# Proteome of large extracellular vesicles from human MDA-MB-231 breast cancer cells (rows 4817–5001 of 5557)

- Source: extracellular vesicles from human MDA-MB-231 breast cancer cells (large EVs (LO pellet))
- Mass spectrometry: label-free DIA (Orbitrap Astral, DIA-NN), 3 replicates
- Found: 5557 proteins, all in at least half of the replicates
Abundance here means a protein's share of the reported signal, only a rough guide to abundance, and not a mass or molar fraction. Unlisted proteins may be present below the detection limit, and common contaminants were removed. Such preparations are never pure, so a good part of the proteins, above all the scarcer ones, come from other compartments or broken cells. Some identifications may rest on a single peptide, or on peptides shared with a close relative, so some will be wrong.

| Rank | Symbol | Description | Amount (ppm) | Seen in |
| --- | --- | --- | --- | --- |
| 4817 | MDN1 | Midasin | 7.2 | 3/3 |
| 4818 | RAPGEF1 | Rap guanine nucleotide exchange factor 1 | 7.2 | 3/3 |
| 4819 | TTC7A | Tetratricopeptide repeat protein 7A | 7.2 | 2/3 |
| 4820 | ASPN | Asporin | 7.2 | 3/3 |
| 4821 | ASH2L | Set1/Ash2 histone methyltransferase complex subunit ASH2 | 7.1 | 3/3 |
| 4822 | IGF2 | Insulin-like growth factor 2 | 7.1 | 3/3 |
| 4823 | SMG9 | Nonsense-mediated mRNA decay factor SMG9 | 7.1 | 2/3 |
| 4824 | FHIT | Bis(5'-adenosyl)-triphosphatase | 7.1 | 3/3 |
| 4825 | TRAF7 | E3 ubiquitin-protein ligase TRAF7 | 7.1 | 2/3 |
| 4826 | CALCOCO1 | Calcium-binding and coiled-coil domain-containing protein 1 | 7.1 | 3/3 |
| 4827 | MED1 | Mediator of RNA polymerase II transcription subunit 1 | 7.1 | 2/3 |
| 4828 | RB1 | Retinoblastoma-associated protein | 7.1 | 3/3 |
| 4829 | APPL2 | DCC-interacting protein 13-beta | 7.1 | 3/3 |
| 4830 | ECT2 | Protein ECT2 | 7.1 | 3/3 |
| 4831 | RPS24 | Small ribosomal subunit protein eS24 | 7.1 | 2/3 |
| 4832 | PPL | Periplakin | 7.1 | 2/3 |
| 4833 | CLDN4 | Claudin-4 | 7.1 | 3/3 |
| 4834 | GOSR2 | Golgi SNAP receptor complex member 2 | 7.1 | 2/3 |
| 4835 | TBC1D20 | TBC1 domain family member 20 | 7.1 | 3/3 |
| 4836 | CMAS | N-acylneuraminate cytidylyltransferase | 7.1 | 3/3 |
| 4837 | MAP2K1 | Dual specificity mitogen-activated protein kinase kinase 1 | 7.1 | 2/3 |
| 4838 | XPNPEP3 | Xaa-Pro aminopeptidase 3 | 7.1 | 3/3 |
| 4839 | STOML1 | Stomatin-like protein 1 | 7.1 | 3/3 |
| 4840 | SCAF4 | SR-related and CTD-associated factor 4 | 7.1 | 3/3 |
| 4841 | NDUFAF5 | Arginine-hydroxylase NDUFAF5, mitochondrial | 7 | 3/3 |
| 4842 | MFSD12 | Major facilitator superfamily domain-containing protein 12 | 7 | 2/3 |
| 4843 | BTD | Biotinidase | 7 | 2/3 |
| 4844 | KIF20A | Kinesin-like protein KIF20A | 7 | 3/3 |
| 4845 | SLC12A6 | Solute carrier family 12 member 6 | 7 | 3/3 |
| 4846 | LHFPL2 | LHFPL tetraspan subfamily member 2 protein | 7 | 3/3 |
| 4847 | URB2 | Unhealthy ribosome biogenesis protein 2 homolog | 7 | 3/3 |
| 4848 | KCTD14 | BTB/POZ domain-containing protein KCTD14 | 7 | 3/3 |
| 4849 | TMCO3 | Transmembrane and coiled-coil domain-containing protein 3 | 7 | 3/3 |
| 4850 | OCRL | Inositol polyphosphate 5-phosphatase OCRL | 7 | 3/3 |
| 4851 | NBEAL2 | Neurobeachin-like protein 2 | 7 | 3/3 |
| 4852 | MRPS18A | Large ribosomal subunit protein mL66 | 7 | 3/3 |
| 4853 | TYMP | Thymidine phosphorylase | 7 | 3/3 |
| 4854 | KIFC3 | Kinesin-like protein KIFC3 | 7 | 2/3 |
| 4855 | HBS1L | HBS1-like protein | 7 | 3/3 |
| 4856 | TNFRSF10D | Tumor necrosis factor receptor superfamily member 10D | 7 | 3/3 |
| 4857 | TCOF1 | Treacle protein | 7 | 3/3 |
| 4858 | CREB1 | Cyclic AMP-responsive element-binding protein 1 | 7 | 3/3 |
| 4859 | URI1 | Unconventional prefoldin RPB5 interactor 1 | 7 | 3/3 |
| 4860 | OMD | Osteomodulin | 7 | 3/3 |
| 4861 | ACSS1 | Acetyl-coenzyme A synthetase 2-like, mitochondrial | 7 | 3/3 |
| 4862 | CPQ | Carboxypeptidase Q | 6.9 | 3/3 |
| 4863 | MALT1 | Mucosa-associated lymphoid tissue lymphoma translocation protein 1 | 6.9 | 3/3 |
| 4864 | NFKB1 | Nuclear factor NF-kappa-B p105 subunit | 6.9 | 3/3 |
| 4865 | FAM210B | Protein FAM210B, mitochondrial | 6.9 | 3/3 |
| 4866 | ADGRF1 | Adhesion G-protein coupled receptor F1 | 6.9 | 2/3 |
| 4867 | RPTOR | Regulatory-associated protein of mTOR | 6.9 | 2/3 |
| 4868 | DTX2 | Probable E3 ubiquitin-protein ligase DTX2 | 6.9 | 3/3 |
| 4869 | PPP1R16A | Protein phosphatase 1 regulatory subunit 16A | 6.9 | 2/3 |
| 4870 | LYAR | Cell growth-regulating nucleolar protein | 6.9 | 2/3 |
| 4871 | SIRT3 | NAD-dependent protein deacetylase sirtuin-3, mitochondrial | 6.9 | 2/3 |
| 4872 | XPO4 | Exportin-4 | 6.9 | 3/3 |
| 4873 | PLCD1 | 1-phosphatidylinositol 4,5-bisphosphate phosphodiesterase delta-1 | 6.9 | 3/3 |
| 4874 | MST1 | Hepatocyte growth factor-like protein | 6.9 | 3/3 |
| 4875 | SUMF1 | Formylglycine-generating enzyme | 6.9 | 3/3 |
| 4876 | PPP6R2 | Serine/threonine-protein phosphatase 6 regulatory subunit 2 | 6.8 | 3/3 |
| 4877 | TP53I11 | Tumor protein p53-inducible protein 11 | 6.8 | 3/3 |
| 4878 | ZYG11B | Protein zyg-11 homolog B | 6.8 | 2/3 |
| 4879 | UFC1 | Ubiquitin-fold modifier-conjugating enzyme 1 | 6.8 | 2/3 |
| 4880 | TXLNG | Gamma-taxilin | 6.8 | 3/3 |
| 4881 | IL6 | Interleukin-6 | 6.8 | 3/3 |
| 4882 | TOR2A | Torsin-2A | 6.8 | 3/3 |
| 4883 | CDC26 | Anaphase-promoting complex subunit CDC26 | 6.8 | 2/3 |
| 4884 | FAM114A2 | Protein FAM114A2 | 6.8 | 3/3 |
| 4885 | HNRNPF | Heterogeneous nuclear ribonucleoprotein F | 6.8 | 3/3 |
| 4886 | RHBDD2 | Rhomboid domain-containing protein 2 | 6.8 | 3/3 |
| 4887 | ASPSCR1 | Tether containing UBX domain for GLUT4 | 6.8 | 3/3 |
| 4888 | ITPA | Inosine triphosphate pyrophosphatase | 6.8 | 2/3 |
| 4889 | TMEM268 | Transmembrane protein 268 | 6.8 | 3/3 |
| 4890 | STEAP1 | STEAP1 protein | 6.8 | 2/3 |
| 4891 | WDR45 | WD repeat domain phosphoinositide-interacting protein 4 | 6.8 | 3/3 |
| 4892 | LMTK2 | Serine/threonine-protein kinase LMTK2 | 6.8 | 2/3 |
| 4893 | VPS35L | VPS35 endosomal protein-sorting factor-like | 6.8 | 3/3 |
| 4894 | VPS51 | Vacuolar protein sorting-associated protein 51 homolog | 6.7 | 3/3 |
| 4895 | ANKS1A | Ankyrin repeat and SAM domain-containing protein 1A | 6.7 | 3/3 |
| 4896 | PCDHGC3 | Protocadherin gamma-C3 | 6.7 | 2/3 |
| 4897 | ANO1 | Anoctamin-1 | 6.7 | 3/3 |
| 4898 | DHX36 | ATP-dependent DNA/RNA helicase DHX36 | 6.7 | 2/3 |
| 4899 | TMEM62 | Transmembrane protein 62 | 6.7 | 3/3 |
| 4900 | CDC6 | Cell division control protein 6 homolog | 6.7 | 2/3 |
| 4901 | GFPT2 | Glutamine--fructose-6-phosphate aminotransferase [isomerizing] 2 | 6.7 | 3/3 |
| 4902 | ATG16L1 | Autophagy-related protein 16-1 | 6.7 | 2/3 |
| 4903 | MPST | 3-mercaptopyruvate sulfurtransferase | 6.7 | 3/3 |
| 4904 | BPGM | Bisphosphoglycerate mutase | 6.7 | 2/3 |
| 4905 | DCPS | m7GpppX diphosphatase | 6.7 | 3/3 |
| 4906 | CIAO2A | Cytosolic iron-sulfur assembly component 2A | 6.7 | 3/3 |
| 4907 | MIA2 | Melanoma inhibitory activity protein 2 | 6.7 | 3/3 |
| 4908 | MOXD1 | DBH-like monooxygenase protein 1 | 6.7 | 3/3 |
| 4909 | ZDHHC17 | Palmitoyltransferase ZDHHC17 | 6.7 | 3/3 |
| 4910 | POLR1C | DNA-directed RNA polymerases I and III subunit RPAC1 | 6.7 | 3/3 |
| 4911 | TMEM143 | Transmembrane protein 143 | 6.7 | 3/3 |
| 4912 | TRRAP | Transformation/transcription domain-associated protein | 6.7 | 3/3 |
| 4913 | DDX10 | Probable ATP-dependent RNA helicase DDX10 | 6.6 | 2/3 |
| 4914 | TWNK | Twinkle mtDNA helicase | 6.6 | 3/3 |
| 4915 | ARMT1 | Damage-control phosphatase ARMT1 | 6.6 | 2/3 |
| 4916 | PRKAB1 | 5'-AMP-activated protein kinase subunit beta-1 | 6.6 | 3/3 |
| 4917 | PLXNB1 | Plexin-B1 | 6.6 | 2/3 |
| 4918 | PGAP2 | Acyltransferase PGAP2 | 6.6 | 3/3 |
| 4919 | MEA1 | Male-enhanced antigen 1 | 6.6 | 3/3 |
| 4920 | AP1AR | AP-1 complex-associated regulatory protein | 6.6 | 2/3 |
| 4921 | PRR11 | Proline-rich protein 11 | 6.6 | 3/3 |
| 4922 | CHORDC1 | Cysteine and histidine-rich domain-containing protein 1 | 6.6 | 3/3 |
| 4923 | PMEPA1 | Protein TMEPAI | 6.6 | 2/3 |
| 4924 | SNRPC | U1 small nuclear ribonucleoprotein C | 6.6 | 3/3 |
| 4925 | RIC8B | Chaperone Ric-8B | 6.6 | 2/3 |
| 4926 | RIF1 | Telomere-associated protein RIF1 | 6.6 | 2/3 |
| 4927 | SLC1A3 | Excitatory amino acid transporter 1 | 6.6 | 2/3 |
| 4928 | CHMP7 | Charged multivesicular body protein 7 | 6.5 | 2/3 |
| 4929 | UBE2J1 | Ubiquitin-conjugating enzyme E2 J1 | 6.5 | 3/3 |
| 4930 | IL17RA | Interleukin-17 receptor A | 6.5 | 3/3 |
| 4931 | POLR3C | DNA-directed RNA polymerase III subunit RPC3 | 6.5 | 2/3 |
| 4932 | GADD45GIP1 | Large ribosomal subunit protein mL64 | 6.5 | 2/3 |
| 4933 | PIP4K2B | Phosphatidylinositol 5-phosphate 4-kinase type-2 beta | 6.5 | 3/3 |
| 4934 | GDPD5 | Glycerophosphodiester phosphodiesterase domain-containing protein 5 | 6.5 | 3/3 |
| 4935 | CTR9 | RNA polymerase-associated protein CTR9 homolog | 6.5 | 3/3 |
| 4936 | GTPBP6 | Putative GTP-binding protein 6 | 6.5 | 3/3 |
| 4937 | LAMA3 | Laminin subunit alpha-3 | 6.5 | 3/3 |
| 4938 | XKR7 | XK-related protein 7 | 6.5 | 2/3 |
| 4939 | PSEN2 | Presenilin-2 | 6.5 | 3/3 |
| 4940 | RAB2B | Ras-related protein Rab-2B | 6.5 | 3/3 |
| 4941 | LIMCH1 | LIM and calponin homology domains-containing protein 1 | 6.5 | 2/3 |
| 4942 | RAPGEF6 | Rap guanine nucleotide exchange factor 6 | 6.5 | 2/3 |
| 4943 | RGS20 | Regulator of G-protein signaling 20 | 6.5 | 2/3 |
| 4944 | ENTPD5 | Nucleoside diphosphate phosphatase ENTPD5 | 6.5 | 3/3 |
| 4945 | LIFR | Leukemia inhibitory factor receptor | 6.5 | 3/3 |
| 4946 | VPS37A | Vacuolar protein sorting-associated protein 37A | 6.5 | 2/3 |
| 4947 | STX10 | Syntaxin-10 | 6.5 | 2/3 |
| 4948 | PCNX1 | Pecanex-like protein 1 | 6.5 | 2/3 |
| 4949 | GNG7 | Guanine nucleotide-binding protein G(I)/G(S)/G(O) subunit gamma-7 | 6.5 | 3/3 |
| 4950 | TTC4 | Tetratricopeptide repeat protein 4 | 6.5 | 3/3 |
| 4951 | B3GALNT2 | UDP-GalNAc:beta-1,3-N-acetylgalactosaminyltransferase 2 | 6.4 | 3/3 |
| 4952 | SLC15A3 | Solute carrier family 15 member 3 | 6.4 | 3/3 |
| 4953 | HERC1 | Probable E3 ubiquitin-protein ligase HERC1 | 6.4 | 2/3 |
| 4954 | RTCA | RNA 3'-terminal phosphate cyclase | 6.4 | 3/3 |
| 4955 | SEC14L2 | SEC14-like protein 2 | 6.4 | 3/3 |
| 4956 | ARFGEF1 | Brefeldin A-inhibited guanine nucleotide-exchange protein 1 | 6.4 | 3/3 |
| 4957 | COMMD5 | COMM domain-containing protein 5 | 6.4 | 2/3 |
| 4958 | SLC22A4 | Solute carrier family 22 member 4 | 6.4 | 3/3 |
| 4959 | BRIX1 | Ribosome biogenesis protein BRX1 homolog | 6.4 | 2/3 |
| 4960 | PTGS1 | Prostaglandin G/H synthase 1 | 6.4 | 2/3 |
| 4961 | RBM22 | Pre-mRNA-splicing factor RBM22 | 6.4 | 2/3 |
| 4962 | TYSND1 | Peroxisomal leader peptide-processing protease | 6.4 | 2/3 |
| 4963 | SEC14L1 | SEC14-like protein 1 | 6.4 | 3/3 |
| 4964 | QNG1 | Queuosine 5'-phosphate N-glycosylase/hydrolase | 6.3 | 3/3 |
| 4965 | MCFD2 | Multiple coagulation factor deficiency protein 2 | 6.3 | 3/3 |
| 4966 | POLR2H | DNA-directed RNA polymerases I, II, and III subunit RPABC3 | 6.3 | 3/3 |
| 4967 | THUMPD3 | tRNA (guanine(6)-N(2))-methyltransferase THUMP3 | 6.3 | 3/3 |
| 4968 | ATP9B | Probable phospholipid-transporting ATPase IIB | 6.3 | 3/3 |
| 4969 | AK6 | Adenylate kinase isoenzyme 6 | 6.3 | 3/3 |
| 4970 | USP6NL | USP6 N-terminal-like protein | 6.3 | 2/3 |
| 4971 | PRSS8 | Prostasin | 6.3 | 3/3 |
| 4972 | MID1 | E3 ubiquitin-protein ligase Midline-1 | 6.3 | 3/3 |
| 4973 | DDX49 | Probable ATP-dependent RNA helicase DDX49 | 6.3 | 2/3 |
| 4974 | AKAP9 | A-kinase anchor protein 9 | 6.3 | 3/3 |
| 4975 | TTC27 | Tetratricopeptide repeat protein 27 | 6.3 | 3/3 |
| 4976 | IFRD1 | Interferon-related developmental regulator 1 | 6.3 | 3/3 |
| 4977 | EMB | Embigin | 6.3 | 3/3 |
| 4978 | YTHDF1 | YTH domain-containing family protein 1 | 6.3 | 3/3 |
| 4979 | TRMT1 | tRNA (guanine(26)-N(2))-dimethyltransferase | 6.3 | 2/3 |
| 4980 | RELT | Tumor necrosis factor receptor superfamily member 19L | 6.3 | 3/3 |
| 4981 | RBX1 | E3 ubiquitin-protein ligase RBX1 | 6.3 | 3/3 |
| 4982 | ARHGEF40 | Rho guanine nucleotide exchange factor 40 | 6.3 | 2/3 |
| 4983 | SNX4 | Sorting nexin-4 | 6.3 | 3/3 |
| 4984 | SAA2 | Serum amyloid A-2 protein | 6.3 | 2/3 |
| 4985 | MPDZ | Multiple PDZ domain protein | 6.3 | 3/3 |
| 4986 | SLC36A1 | Proton-coupled amino acid transporter 1 | 6.3 | 3/3 |
| 4987 | PEX2 | Peroxisome biogenesis factor 2 | 6.2 | 3/3 |
| 4988 | SERPINA5 | Plasma serine protease inhibitor | 6.2 | 2/3 |
| 4989 | ACVR2A | Activin receptor type-2A | 6.2 | 3/3 |
| 4990 | METAP1D | Methionine aminopeptidase 1D, mitochondrial | 6.2 | 2/3 |
| 4991 | ABRACL | Costars family protein ABRACL | 6.2 | 2/3 |
| 4992 | PRIM2 | DNA primase large subunit | 6.2 | 3/3 |
| 4993 | MAT1A | S-adenosylmethionine synthase isoform type-1 | 6.2 | 2/3 |
| 4994 | DCTN5 | Dynactin subunit 5 | 6.2 | 3/3 |
| 4995 | NECAP1 | Adaptin ear-binding coat-associated protein 1 | 6.2 | 3/3 |
| 4996 | POLR2J | DNA-directed RNA polymerase II subunit RPB11-a | 6.2 | 3/3 |
| 4997 | RBM14 | RNA-binding protein 14 | 6.2 | 2/3 |
| 4998 | MPO | Myeloperoxidase | 6.2 | 3/3 |
| 4999 | ELP6 | Elongator complex protein 6 | 6.2 | 3/3 |
| 5000 | TMEM68 | DGAT1/2-independent enzyme synthesizing storage lipids | 6.2 | 2/3 |
| 5001 | FKBP7 | Peptidyl-prolyl cis-trans isomerase FKBP7 | 6.2 | 3/3 |